Daphnia magna Alanine--glyoxylate aminotransferase 2, mitochondrial (APZ42_032137) [A0A0N8C8M0]

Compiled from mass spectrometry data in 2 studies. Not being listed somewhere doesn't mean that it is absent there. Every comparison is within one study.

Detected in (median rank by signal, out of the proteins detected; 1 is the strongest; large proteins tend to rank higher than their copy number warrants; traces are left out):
- gut; no. 1100 of 5000 (1 study)
- whole body; no. 1700 of 4400 (1 study)
- whole organism; no. 1300 of 2300 (1 study)